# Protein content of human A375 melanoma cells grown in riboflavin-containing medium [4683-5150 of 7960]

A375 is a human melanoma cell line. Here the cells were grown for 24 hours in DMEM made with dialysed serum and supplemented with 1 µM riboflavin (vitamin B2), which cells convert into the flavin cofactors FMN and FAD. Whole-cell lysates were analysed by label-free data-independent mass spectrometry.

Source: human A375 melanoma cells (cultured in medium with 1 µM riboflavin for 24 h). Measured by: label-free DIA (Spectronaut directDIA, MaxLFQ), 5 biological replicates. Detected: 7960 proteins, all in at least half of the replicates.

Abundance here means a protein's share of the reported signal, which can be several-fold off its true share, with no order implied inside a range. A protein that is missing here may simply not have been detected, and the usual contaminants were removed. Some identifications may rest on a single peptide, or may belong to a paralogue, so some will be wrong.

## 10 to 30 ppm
ABCB6
ABHD16A
ABHD17B
ABHD6
ABL2
ABLIM1
ACAD8
ACAP2
ACBD5
ACOX3
ACSS1
ACTR5
ADGRE5
AEN
AFAP1L1
AFM
AIF1L
AKAP13
AKT1S1
ALDH1L2
ALDH4A1
ALG11
ALG3
ALKBH3
AMOTL2
ANAPC10
ANKH
ANTKMT
AP4M1
APAF1
APEX2
APH1A
APOBEC3C
ARRB1
ARV1
ASAH1
ASAP1
ASB3
ASL
ASRGL1
ASXL2
ATAD5
ATG101
ATM
ATP11A
ATP2B2
ATP6V0A2
ATXN3
AUH
AURKA
BAP1
BCKDHA
BDH2
BICD1
BIN3
BLOC1S1
BORCS5
BRMS1
BSCL2
C11orf54
C19orf25
C1GALT1
C1orf174
C3orf38
C5orf24
C6orf120
C7orf25
CAMK2G
CASKIN2
CASP4
CBX2
CCNB2
CD276
CDAN1
CDC42SE1
CDCA2
CDCA3
CDKN1A
CDKN2C
CENPE
CENPP
CENPU
CEP97
CFAP298
CHCHD7
CHM
CIC
CIR1
CLIP2
CLTB
CMC4
COL19A1
COMMD3
COMMD7
COQ8B
COX11
COX16
COX19
CRACR2A
CWF19L2
CYB5A
CYBA
DBI
DCAF15
DCUN1D1
DENND1A
DENND4B
DENND4C
DESI1
DHRS1
DHRS4
DLG3
DMAC2
DNAAF10
DNAJC1
DNAJC21
DNAJC6
DTX3L
DUSP11
DYM
DYNC2H1
E2F4
EAPP
EBF3
ECE1
ECT2
EEF1AKMT1
EIF1AD
ELMOD2
ELP4
EPB41L1
ERCC5
ESPL1
ETFDH
FAM118B
FAM133B
FBXL6
FBXO17
FCSK
FEM1B
FGF2
FHIP2A
FNTB
FRMD6
GDE1
GDPGP1
GEMIN6
GEMIN8
GET1
GGA2
GGPS1
GHDC
GINS2
GINS4
GLCE
GLRX
GMEB1
GMEB2
GNPAT
GOLGA5
GORAB
GORASP1
GPAT4
GPATCH1
GPN2
GPN3
GRID2
GSDME
GSTT1
GSTZ1
GTF2H1
GUF1
H3C1
HAUS4
HDAC3
HEATR5B
HEMK2
HIRA
HLA-DPA1
HOXB4
HPS6
IFT27
INO80E
INTS15
IPO13
IREB2
IRF2
IRF3
ISCA1
ISCU
ITGA5
ITGB5
ITPRIP
KANSL3
KATNAL1
KBTBD2
KCMF1
KCNAB2
KIAA1191
KIF13B
KIF1B
KIF20A
KIF20B
KIF3B
KMT2D
KNOP1
LDB1
LENG8
LGALS8
LIMD2
LRCH3
LRP1
LRRC41
LSM1
MACROH2A2
MAEA
MAGEA12
MAML1
MAN1B1
MANEA
MAP1LC3A
MAP3K4
MAU2
MCCC1
MCRS1
MED19
MED4
MEOX2
MFN1
MFSD10
MGMT
MICU1
MIDEAS
MINDY3
MIOS
MLXIP
MMADHC
MMP2
MOB1B
MRC2
MRPL30
MRPL35
MRPL50
MSANTD2
MSL2
MTERF3
MTFR1L
MTHFR
MTMR14
N4BP1
NAA11
NCBP2AS2
NCOA6
NEU1
NGRN
NKAP
NOPCHAP1
NPC1
NR1H2
NSD2
NSD3
NSRP1
NT5C3B
NUDT10/NUDT11
NUDT19
NUDT22
NUMBL
OTUD5
PAPOLG
PARP14
PARVB
PCGF3
PDIA5
PDRG1
PDZD11
PEDS1
PFDN1
PFKFB4
PGGT1B
PHACTR4
PHKB
PHKG2
PHPT1
PIBF1
PIK3C2A
PIP4P1
PITPNA
PLA2G15
PLEKHA1
PLPP2
PLPP3
PM20D2
PNPLA8
POGLUT3
POLE
POM121C
POP5
PPIG
PPOX
PPP1R35
PPP2R3A
PPP2R5A
PRELID1
PREPL
PRKACB
PRKD3
PRKRA
PRKRIP1
PRMT6
PROSER1
PRR11
PRRX1
PRXL2C
PSMG3
PSMG4
PTGR1
PTMS
PYGO2
RAB11FIP5
RAB23
RAB29
RAB6B
RAD54B
RALGPS2
RAP2A
RAP2C
RBPMS
RCN2
RELB
RELCH
RGS10
RHPN2
RICTOR
RIDA
RINT1
RMI1
RNASEL
RNF220
RNPC3
RP9
RPF1
RPP14
RPS6KA4
RPUSD3
RRAGA
RRAS2
RRN3
RTKN
RUFY2
SAV1
SCAMP1
SCNM1
SCRN3
SDCBP2
SELENOK
SELENON
SERINC1
SETD2
SGO2
SH3BGRL2
SIL1
SIRT1
SLC12A7
SLC16A3
SLC25A17
SLC30A5
SLC30A9
SLC35B1
SLC38A1
SLC67A1
SLC6A15
SLC6A6
SLC7A11
SMG6
SNX21
SORT1
SOS1
SP2
SPAG1
SPATS2
SPINDOC
SPRY2
SRSF4
STARD3NL
STX17
TAF1B
TAF6
TAF9B
TAOK1
TBC1D17
TBC1D22A
TBP
TDRD3
TENT4B
TFAP4
TIMM29
TLE4
TM7SF3
TMBIM6
TMED8
TMEM128
TMEM179B
TMEM50B
TMEM65
TMEM68
TOM1L1
TPM1
TRADD
TRAF2
TRAF6
TRAPPC8
TRIM21
TRMT10A
TRMU
TRPT1
TSC1
TSEN54
TTC21A
TTF2
TTL
TTPAL
UBE2J1
UBQLN1
UNC119
UNC119B
UQCC5
URGCP
URI1
USP13
USP22
USP32
USP34
VAMP3
VAMP5
VAMP8
VMA12
VPS13A
VPS37B
VRK2
VWA8
WASHC3
WDR41
WDR45
WDR81
WDR91
XAGE1A
XYLB
YAP1
YEATS2
YTHDC2
ZBTB10
ZBTB38
ZBTB7A
ZC3H7B
ZC3HAV1L
ZCCHC10
ZFC3H1
ZFP36L1
ZFYVE1
ZKSCAN1
ZNF281
ZNF34
ZNF385A
ZNF512B
ZNF579
ZNF668
ZNHIT3
ZSWIM8